**Proteome of freshly laid Bombyx mori eggs (1 to 316 of 1897)**

Freshly laid, still-white eggs of the domesticated silkworm Bombyx mori were pooled, milled frozen and analysed whole by gel-based shotgun proteomics. At this stage the egg holds maternally supplied yolk and the early embryo has barely begun to develop. Silkworm yolk is built mainly from vitellogenin, egg-specific protein and the 30K family of low-molecular-mass lipoproteins, all made by the mother and packed into the oocyte.

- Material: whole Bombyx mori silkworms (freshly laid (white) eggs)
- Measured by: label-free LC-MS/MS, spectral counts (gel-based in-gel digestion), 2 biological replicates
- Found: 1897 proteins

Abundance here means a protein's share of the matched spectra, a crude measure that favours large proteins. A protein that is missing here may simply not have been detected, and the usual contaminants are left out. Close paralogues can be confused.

| Rank | Gene or accession | Protein name | Amount (ppm) |
| --- | --- | --- | --- |
| 1 | A0A8R2M827 | Vitellogenin | 86000 |
| 2 | 693022 | Egg-specific protein | 39000 |
| 3 | I | Apolipophorin protein | 31000 |
| 4 | E5EVW2 | 30K protein 2 | 20000 |
| 5 | LP4 | Low molecular mass lipoprotein 4 | 18000 |
| 6 | P09334 | Low molecular mass lipoprotein PBMHP-6 | 16000 |
| 7 | P09335 | Low molecular mass lipoprotein PBMHP-12 | 11000 |
| 8 | LP3 | Low molecular mass lipoprotein 3 | 5600 |
| 9 | 692672 | Serine protease nudel | 5400 |
| 10 | Hsp83 | Heat shock protein 83 | 4700 |
| 11 | A0A8R2M820 | Hemolin | 4700 |
| 12 | A0A8R2M567 | Dynein heavy chain, cytoplasmic | 4600 |
| 13 | 692564 | Transferrin | 3900 |
| 14 | 692651 | EGF-like domain-containing protein | 3800 |
| 15 | BmHSC70-4 | Heat shock 70 kDa protein cognate 4 | 3700 |
| 16 | 692373 | Delta-aminolevulinic acid dehydratase | 3700 |
| 17 | BmGphn | Gephyrin | 3500 |
| 18 | tef2 | Translation elongation factor 2 | 3400 |
| 19 | A0A8R2QX74 | Myosin heavy chain, muscle | 3300 |
| 20 | Hsp20.4 | Heat shock protein hsp20.4 | 3300 |
| 21 | 100233163 | Clathrin heavy chain | 3100 |
| 22 | Q27451 | Phenoloxidase subunit 1 | 3000 |
| 23 | A0A8R2LZM7 | RNA helicase | 2800 |
| 24 | vmp90 | Vitelline membrane protein P90 | 2800 |
| 25 | bmtub2 | Tubulin beta chain | 2800 |
| 26 | 693059 | Elongation factor 1-alpha | 2800 |
| 27 | Q9BLG6 | tyrosinase | 2600 |
| 28 | A0A8R2DL95 | Elongation factor 1-gamma | 2600 |
| 29 | ter94 | vesicle-fusing ATPase | 2500 |
| 30 | 692889 | Mitochondrial aldehyde dehydrogenase | 2400 |
| 31 | A0A8R1WGP0 | Counting factor associated protein D | 2400 |
| 32 | P09338 | Low molecular mass lipoprotein PBMHPC-23 | 2400 |
| 33 | A0A8R2AJ07 | E1 ubiquitin-activating enzyme | 2400 |
| 34 | Hsp19.9 | Heat shock protein hsp 19.9 | 2300 |
| 35 | eno1 | Enolase | 2300 |
| 36 | AK | arginine kinase | 2200 |
| 37 | 692848 | transketolase | 2200 |
| 38 | P07836 | Actin, muscle-type A1 | 2200 |
| 39 | P52273 | Tubulin alpha chain | 2100 |
| 40 | Siwi | Piwi-like protein Siwi | 2100 |
| 41 | 101744569 | T-complex protein 1 subunit gamma | 2100 |
| 42 | 101735876 | 3DE-3beta-reductase | 2100 |
| 43 | A0A8R2GAR6 | 1,4-alpha-glucan branching enzyme | 2100 |
| 44 | 693043 | 30K protein 7 | 2100 |
| 45 | 100144545 | Alpha-1,4 glucan phosphorylase | 2100 |
| 46 | 101736652 | SHSP domain-containing protein | 2100 |
| 47 | A0A8R2C5A0 | Inter-alpha-trypsin inhibitor heavy chain H4-like | 2000 |
| 48 | 101737109 | carnitine O-palmitoyltransferase | 2000 |
| 49 | A0A8R1WFA7 | Uncharacterized protein | 2000 |
| 50 | BmSDR1 | Short-chain dehydrogenase/reductase | 2000 |
| 51 | 100037424 | H(+)-transporting two-sector ATPase | 2000 |
| 52 | 692820 | Trifunctional enzyme subunit alpha, mitochondrial | 2000 |
| 53 | Q1HPT1 | ATP synthase subunit beta | 1900 |
| 54 | BmGAPDH | Glyceraldehyde-3-phosphate dehydrogenase | 1900 |
| 55 | F8UN42 | Heat shock protein 70B | 1900 |
| 56 | 101745384 | 97 kDa heat shock protein | 1900 |
| 57 | 101741707 | Heat shock protein 60 | 1900 |
| 58 | 791084 | T-complex protein 1 subunit theta | 1800 |
| 59 | BmMRS | Methionine--tRNA ligase, cytoplasmic | 1800 |
| 60 | A0A8R2ALZ1 | NADP-dependent oxidoreductase domain-containing protein | 1800 |
| 61 | A0A8R2APR7 | T-complex protein 1 subunit eta | 1800 |
| 62 | 101745499 | Peroxisomal multifunctional enzyme type 2 | 1800 |
| 63 | Q6T9Z7 | Fibroinase | 1800 |
| 64 | A0A8R1WG48 | Uncharacterized protein | 1800 |
| 65 | A0A8R1WHX8 | Pyruvate carboxylase | 1800 |
| 66 | 778467 | Fructose-bisphosphate aldolase | 1800 |
| 67 | 692833 | Perilipin | 1700 |
| 68 | SP1 | Sex-specific storage-protein 1 | 1700 |
| 69 | A0A8R1WL61 | Heparanase | 1700 |
| 70 | A0A8R2M1S6 | TOG domain-containing protein | 1700 |
| 71 | A0A8R2AHC4 | Apolipophorins | 1700 |
| 72 | A0A8R2QZ55 | Myosin heavy chain, non-muscle | 1700 |
| 73 | A0A8R2LWT0 | Prolyl endopeptidase | 1700 |
| 74 | 100144600 | Kinesin-like protein | 1700 |
| 75 | Q2F6C2 | T-complex protein 1 subunit beta | 1700 |
| 76 | 100146102 | 30K protein 8 | 1700 |
| 77 | A0A8R1WH06 | BRO1 domain-containing protein | 1700 |
| 78 | 101744109 | Uncharacterized protein | 1700 |
| 79 | 692387 | GH18 domain-containing protein | 1700 |
| 80 | 101741436 | SHSP domain-containing protein | 1700 |
| 81 | A0A8R2HP68 | Bifunctional glutamate/proline--tRNA ligase | 1700 |
| 82 | 692781 | Eukaryotic initiation factor 4A | 1600 |
| 83 | 778465 | 14-3-3 protein epsilon | 1600 |
| 84 | 692381 | Annexin | 1600 |
| 85 | A0A8R2C9S3 | Uncharacterized protein | 1600 |
| 86 | Q967V9 | Chymotrypsin inhibitor CI-8A | 1600 |
| 87 | A0A8R2HLR6 | long-chain-fatty-acid--CoA ligase | 1600 |
| 88 | A0A8R1WEP8 | Tryptophan--tRNA ligase, cytoplasmic | 1600 |
| 89 | A0A8R1WN18 | Moesin/ezrin/radixin homolog 1 | 1600 |
| 90 | Bmcce-5bl | Carboxyl/cholinesterase 5BL | 1600 |
| 91 | BmAcer | Angiotensin-converting enzyme | 1600 |
| 92 | PDI | Protein disulfide-isomerase | 1600 |
| 93 | 692926 | ATP synthase subunit alpha | 1500 |
| 94 | ANT | ADP/ATP translocase | 1500 |
| 95 | A0A8R2R4Q9 | Zonadhesin-like | 1500 |
| 96 | 101737924 | Probable arginine--tRNA ligase, cytoplasmic | 1500 |
| 97 | A0A8R2DL96 | Ribosome-binding protein 1 | 1500 |
| 98 | erp57 | Protein disulfide-isomerase | 1500 |
| 99 | P80034 | Antichymotrypsin-2 | 1500 |
| 100 | 101741714 | Ribonucleoside-diphosphate reductase | 1500 |
| 101 | BmFABP1 | Fatty acid-binding protein, muscle | 1500 |
| 102 | 101743807 | T-complex protein 1 subunit epsilon | 1500 |
| 103 | 100101183 | Enoyl reductase (ER) domain-containing protein | 1400 |
| 104 | A0A8R2GDZ6 | TATA-binding protein interacting (TIP20) domain-containing protein | 1400 |
| 105 | 692952 | Malate dehydrogenase | 1400 |
| 106 | A0A8R2QS72 | EGF-like domain-containing protein | 1400 |
| 107 | A0A8R2AM35 | 26S proteasome non-ATPase regulatory subunit 1 | 1400 |
| 108 | A0A8R2APB7 | Peptidase M20 dimerisation domain-containing protein | 1400 |
| 109 | 692939 | glutamate dehydrogenase | 1400 |
| 110 | 101742382 | T-complex protein 1 subunit alpha | 1400 |
| 111 | 732921 | Peroxiredoxin-5 | 1400 |
| 112 | 692795 | T-complex protein 1 subunit delta | 1400 |
| 113 | PPBP2 | Paralytic peptide binding protein 2 | 1400 |
| 114 | A0A8R2GC85 | Uncharacterized protein | 1400 |
| 115 | H9B436 | 30K protein 3 | 1400 |
| 116 | eck | Ecdysteroid 22-phosphate | 1400 |
| 117 | 692659 | Large ribosomal subunit protein uL4 C-terminal domain-containing protein | 1300 |
| 118 | 692796 | Chaperonin subunit 6a zeta | 1300 |
| 119 | HOP | Stress-induced-phosphoprotein 1 | 1300 |
| 120 | 101743498 | Endoplasmin-like protein | 1300 |
| 121 | 14-3-3zeta | 14-3-3 protein zeta | 1300 |
| 122 | A0A8R2C6P0 | Ubiquitin carboxyl-terminal hydrolase 7 | 1300 |
| 123 | 101737755 | Uncharacterized protein | 1300 |
| 124 | A0A8R2AGM7 | Inorganic pyrophosphatase | 1300 |
| 125 | Q64FN2 | Small ribosomal subunit protein eS1 | 1300 |
| 126 | A0A8R2AUN3 | Phosphoglycerate kinase | 1300 |
| 127 | Bmat1 | Putative acetyl transferase | 1300 |
| 128 | 100101186 | Nucleoside diphosphate kinase | 1300 |
| 129 | 100379186 | Coatomer subunit alpha | 1300 |
| 130 | 733019 | Peptidyl-prolyl cis-trans isomerase | 1300 |
| 131 | A0A8R2DLY2 | Gem-associated protein 5 | 1300 |
| 132 | A0A8R2AHL9 | Ubiquitin carboxyl-terminal hydrolase | 1300 |
| 133 | GST sigma | glutathione transferase | 1300 |
| 134 | A0A8R1WL36 | Aconitate hydratase, mitochondrial | 1300 |
| 135 | A4 | Actin, cytoplasmic A4 | 1200 |
| 136 | 101743240 | Aminopeptidase | 1200 |
| 137 | A0A8R2HNV9 | Bifunctional purine biosynthesis protein ATIC | 1200 |
| 138 | bmST1 | Sulfotransferase | 1200 |
| 139 | A0A8R1WIQ6 | B3/B4 tRNA-binding domain-containing protein | 1200 |
| 140 | B9X255 | Angiotensin-converting enzyme | 1200 |
| 141 | A0A8R2AR20 | Ubiquitin carboxyl-terminal hydrolase | 1200 |
| 142 | 692892 | Nucleosome assembly protein | 1200 |
| 143 | 101741848 | Protein phosphatase PP2A regulatory subunit A | 1200 |
| 144 | A0A8R2C711 | Spectrin alpha chain | 1200 |
| 145 | 693082 | Fumarylacetoacetase | 1200 |
| 146 | A0A8R2ANH2 | Perilipin-4-like | 1200 |
| 147 | A0A8R2AIQ6 | Bleomycin hydrolase | 1200 |
| 148 | 732954 | LRP16 protein | 1200 |
| 149 | 101739960 | Dipeptidyl peptidase 3 | 1200 |
| 150 | A0A8R2APM8 | Eukaryotic translation initiation factor 3 subunit A | 1200 |
| 151 | A0A8R2R243 | Glycogen debranching enzyme | 1200 |
| 152 | A0A8R1WHT1 | Cysteine--tRNA ligase, cytoplasmic | 1100 |
| 153 | 733086 | Eukaryotic translation initiation factor 3 subunit C | 1100 |
| 154 | A0A8R2R375 | acetyl-CoA C-acyltransferase | 1100 |
| 155 | Hsp20.1 | Heat shock protein 20.1 | 1100 |
| 156 | A0A8R1WNQ0 | 26S proteasome non-ATPase regulatory subunit 2 | 1100 |
| 157 | A0A8R2QUL6 | K Homology domain-containing protein | 1100 |
| 158 | A0A8R2DKH8 | AAA+ ATPase domain-containing protein | 1100 |
| 159 | 692823 | Isocitrate dehydrogenase | 1100 |
| 160 | A0A8R2ATZ6 | Achaete scute target 1 | 1100 |
| 161 | A0A8R2HSI9 | folate gamma-glutamyl hydrolase | 1100 |
| 162 | 693108 | Prohibitin | 1100 |
| 163 | 692954 | MOSC domain-containing protein | 1100 |
| 164 | PAbp | Polyadenylate-binding protein | 1100 |
| 165 | A0A8R1WK45 | Importin N-terminal domain-containing protein | 1100 |
| 166 | 101743290 | Vitellogenin domain-containing protein | 1100 |
| 167 | Bmcce-7 | Carboxylic ester hydrolase | 1100 |
| 168 | 692812 | Exuperantia | 1100 |
| 169 | 101746211 | PCI domain-containing protein | 1100 |
| 170 | A0A8R2AK25 | Methenyltetrahydrofolate synthase domain-containing protein | 1000 |
| 171 | 100270785 | Lipid storage droplets surface-binding protein 2 | 1000 |
| 172 | 732949 | Ferritin | 1000 |
| 173 | A0A8R1WIG7 | TROVE domain-containing protein | 1000 |
| 174 | 100037422 | Vacuolar proton pump subunit B | 1000 |
| 175 | 100101182 | Malic enzyme | 1000 |
| 176 | A0A8R2M3E1 | Aspartate--tRNA ligase, cytoplasmic | 1000 |
| 177 | A0A8R2R8L1 | 2-oxoglutarate dehydrogenase complex component E1 | 1000 |
| 178 | A0A8R2R3P3 | Presequence protease, mitochondrial | 1000 |
| 179 | 692968 | Small ribosomal subunit protein RACK1 | 1000 |
| 180 | 101738804 | Rab GDP dissociation inhibitor | 1000 |
| 181 | GlyRS | Glycine--tRNA ligase | 1000 |
| 182 | A0A8R1WJW8 | Glycogen [starch] synthase | 1000 |
| 183 | 101735775 | 30K protein 24 | 1000 |
| 184 | A0A8R2APC6 | Strictosidine synthase conserved region domain-containing protein | 1000 |
| 185 | A0A8R2LU12 | Very long-chain specific acyl-CoA dehydrogenase, mitochondrial | 1000 |
| 186 | Q1HPK3 | Transaldolase | 1000 |
| 187 | A0A8R1WK63 | Pyruvate kinase | 1000 |
| 188 | 732910 | Phosphoribosylaminoimidazole carboxylase | 1000 |
| 189 | A0A8R2M1A6 | dynamin GTPase | 990 |
| 190 | A0A8R1WHW2 | GMP synthase (glutamine-hydrolyzing) | 990 |
| 191 | A0A8R2R8M9 | Enolase-phosphatase E1 | 980 |
| 192 | 692638 | thioredoxin-dependent peroxiredoxin | 980 |
| 193 | 732871 | Obg-like ATPase 1 | 980 |
| 194 | 100302627 | Signal transducer and activator of transcription | 980 |
| 195 | A0A8R2DM14 | Thioredoxin domain-containing protein | 970 |
| 196 | SCPx | Sterol carrier protein 2 | 970 |
| 197 | 100302733 | Calcium-transporting ATPase | 970 |
| 198 | A0A8R2ALD0 | RNA helicase | 970 |
| 199 | 692828 | V-type proton ATPase subunit C | 970 |
| 200 | 100101180 | Actin-depolymerizing factor 1 | 960 |
| 201 | 692987 | Prohibitin | 950 |
| 202 | A0A8R2R3M0 | Nucleoporin Nup133/Nup155-like N-terminal domain-containing protein | 930 |
| 203 | A0A8R2R823 | Proteasome-associated protein ECM29-like protein | 930 |
| 204 | UBI1 | Ubiquitin-ribosomal protein eL40 fusion protein | 920 |
| 205 | RpS3 | 40S ribosomal protein S3 | 920 |
| 206 | 101747136 | Importin subunit alpha | 920 |
| 207 | H9B448 | 30kDa protein | 920 |
| 208 | 100174848 | Paramyosin | 910 |
| 209 | 692907 | Stathmin | 910 |
| 210 | A0A8R2C8T5 | PX domain-containing protein | 900 |
| 211 | A0A8R2M2L1 | fumarate hydratase | 900 |
| 212 | 101746307 | Peptidase M24 domain-containing protein | 890 |
| 213 | A0A8R2HRM1 | Medium-chain specific acyl-CoA dehydrogenase, mitochondrial | 890 |
| 214 | 692632 | Apolipophorin-III | 880 |
| 215 | A0A8R2LV52 | Uncharacterized protein | 880 |
| 216 | 101740100 | Rab proteins geranylgeranyltransferase component A | 880 |
| 217 | A0A8R2LVL2 | Agenet-like domain-containing protein | 880 |
| 218 | 101746394 | Glucose-6-phosphate 1-dehydrogenase | 880 |
| 219 | 101742213 | Heat shock protein 70-5 | 880 |
| 220 | P21894 | Alanine--tRNA ligase, cytoplasmic | 870 |
| 221 | A0A8R2M1Z7 | UBR-type domain-containing protein | 870 |
| 222 | 733031 | ATPase V1 complex subunit H C-terminal domain-containing protein | 870 |
| 223 | A0A8R2QUM7 | RRM domain-containing protein | 860 |
| 224 | A0A8R1WG51 | NADP-dependent oxidoreductase domain-containing protein | 860 |
| 225 | P48816 | Lysozyme | 860 |
| 226 | 692922 | Adenylate cyclase | 860 |
| 227 | 692970 | GTP-binding nuclear protein | 860 |
| 228 | 692807 | Elongation factor Tu | 860 |
| 229 | Q5CCL3 | Peptidyl-prolyl cis-trans isomerase | 860 |
| 230 | 101745847 | DUF1907 domain-containing protein | 850 |
| 231 | RpL5 | Large ribosomal subunit protein uL18 | 850 |
| 232 | 101747041 | Luciferin 4-monooxygenase | 850 |
| 233 | A0A8R1WES0 | Proteasome subunit alpha type | 850 |
| 234 | 101735567 | 26S proteasome non-ATPase regulatory subunit 6 | 840 |
| 235 | A0A8R2M300 | Fascin | 840 |
| 236 | A0A8R2AIX7 | Presequence protease, mitochondrial | 840 |
| 237 | 100101173 | Adenosylhomocysteinase | 840 |
| 238 | Tudor-SN | Staphylococcal nuclease domain-containing protein 1 | 840 |
| 239 | 692806 | Eukaryotic peptide chain release factor GTP-binding subunit | 840 |
| 240 | A0A8R2ANK0 | Exportin-2 | 840 |
| 241 | BmGOGAT | glutamate synthase (NADH) | 840 |
| 242 | 101746297 | Hypoxia up-regulated protein 1 | 830 |
| 243 | A0A8R2M3U3 | Cytosol aminopeptidase domain-containing protein | 830 |
| 244 | 100286769 | Nidogen | 820 |
| 245 | 733113 | 6-phosphogluconate dehydrogenase, decarboxylating | 820 |
| 246 | RpL3 | Ribosomal protein L3 | 820 |
| 247 | 101735320 | PCI domain-containing protein | 810 |
| 248 | RpP0 | 60S acidic ribosomal protein P0 | 810 |
| 249 | Hsp20.8A | Heat shock protein 20.8 | 810 |
| 250 | 732870 | 26S proteasome regulatory subunit 6B | 810 |
| 251 | A0A8R1WIL6 | Alpha-actinin, sarcomeric | 810 |
| 252 | 692916 | UDP-galactose 4-epimerase | 800 |
| 253 | VG | Vitellogenin | 800 |
| 254 | rabB | Rab1 protein | 790 |
| 255 | RpS16 | Small ribosomal subunit protein uS9 | 790 |
| 256 | 732889 | Cellular retinaldehyde-binding protein | 790 |
| 257 | A0A8R2HNI6 | Gelsolin-like domain-containing protein | 790 |
| 258 | A0A8R2QZT8 | Eukaryotic translation initiation factor 4E transporter-like | 790 |
| 259 | VPS4 | Vacuolar protein sorting-associated protein 4 | 780 |
| 260 | A0A8R1WP08 | Dolichyl-diphosphooligosaccharide--protein glycosyltransferase subunit 1 | 770 |
| 261 | FKBP45 | FK506-binding protein | 770 |
| 262 | A0A8R2AK78 | AAA+ ATPase domain-containing protein | 770 |
| 263 | RpL8 | Large ribosomal subunit protein uL2 | 770 |
| 264 | A0A8R2R210 | Probable glutamine--tRNA ligase | 770 |
| 265 | A0A8R2AJ91 | DNA damage-binding protein 1 | 770 |
| 266 | 692791 | 6-pyruvoyl tetrahydrobiopterin synthase | 770 |
| 267 | A0A8R2LZS0 | Neutral ceramidase | 760 |
| 268 | 692424 | Small ribosomal subunit protein uS2 | 760 |
| 269 | BmRPA1 | Replication protein A subunit | 750 |
| 270 | 692452 | 30K protein 9 | 750 |
| 271 | RpS10 | Ribosomal protein S10 | 750 |
| 272 | A0A8R2R5N8 | ATP-citrate synthase | 750 |
| 273 | A0A8R2QT64 | Lissencephaly-1 homolog | 740 |
| 274 | 101746072 | Ubiquitin carboxyl-terminal hydrolase | 740 |
| 275 | 733024 | 26S proteasome regulatory ATPase subunit 10B | 740 |
| 276 | 778462 | Glucose-6-phosphate isomerase | 740 |
| 277 | 692975 | Serine hydroxymethyltransferase | 740 |
| 278 | A0A8R1WLS5 | Transmembrane protein 214 | 740 |
| 279 | 101742272 | Protein SGT1 homolog | 740 |
| 280 | A0A8R2AI39 | Actin-interacting protein 1 | 740 |
| 281 | A0A8R2LV58 | SHSP domain-containing protein | 730 |
| 282 | RpS4 | Small ribosomal subunit protein eS4 | 730 |
| 283 | 101739513 | AP-2 complex subunit alpha | 730 |
| 284 | 101747034 | 26S proteasome regulatory subunit 8 | 730 |
| 285 | 101744256 | 26S proteasome regulatory subunit 7 | 730 |
| 286 | A0A8R1WHV7 | Uncharacterized protein | 730 |
| 287 | A0A8R2GD98 | Phytanoyl-CoA dioxygenase domain-containing protein 1 | 730 |
| 288 | 101740426 | Peptidase M14 domain-containing protein | 730 |
| 289 | A0A8R2R2C0 | Cuticle protein | 730 |
| 290 | 733073 | SCP-related protein | 730 |
| 291 | A0A8R2ASD8 | Choline/carnitine acyltransferase domain-containing protein | 720 |
| 292 | 692506 | Neprilysin-2 | 720 |
| 293 | 101739156 | Glucosidase II subunit alpha | 720 |
| 294 | A0A8R1WL22 | protein disulfide-isomerase | 720 |
| 295 | A0A8R2AKK8 | Dolichyl-diphosphooligosaccharide--protein glycosyltransferase subunit 2 | 720 |
| 296 | A0A8R1WJ16 | Uncharacterized protein | 720 |
| 297 | 101743323 | Lamin Dm0 | 720 |
| 298 | 732869 | Aspartate aminotransferase | 720 |
| 299 | time | Superoxide dismutase | 720 |
| 300 | A0A8R2LZP2 | TOG domain-containing protein | 710 |
| 301 | 733095 | S-(hydroxymethyl)glutathione dehydrogenase | 700 |
| 302 | A0A8R2M4G3 | Isocitrate dehydrogenase | 700 |
| 303 | 101739703 | Voltage-dependent anion-selective channel protein 3 | 700 |
| 304 | C0J8I1 | Serpin-32 | 700 |
| 305 | Q06FJ5 | Ferritin | 700 |
| 306 | RpL7 | Large ribosomal subunit protein uL30 | 700 |
| 307 | 692517 | Glycerol-3-phosphate dehydrogenase | 700 |
| 308 | 100379188 | Coatomer subunit beta | 700 |
| 309 | H6VTP5 | DnaJ-5 | 690 |
| 310 | 3HCD | 3-hydroxyacyl-CoA dehydrogenase | 690 |
| 311 | A0A8R2LUX5 | Electron transfer flavoprotein subunit alpha | 680 |
| 312 | 733057 | Ras-related protein Rab-2A | 680 |
| 313 | 732990 | V-type proton ATPase subunit E | 680 |
| 314 | Tpi | Triosephosphate isomerase | 680 |
| 315 | BmVLG | RNA helicase | 680 |
| 316 | P82205 | Superoxide dismutase [Cu-Zn] | 680 |

The most abundant proteins are maternal yolk components: vitellogenin, egg-specific protein, apolipophorin and several 30K low-molecular-mass lipoproteins. Vitelline membrane protein P90 and the eggshell-related serine protease nudel also appear near the top. Chaperones such as Hsp83, HSC70-4 and small heat shock proteins rank highly, consistent with maternal stores in the oocyte.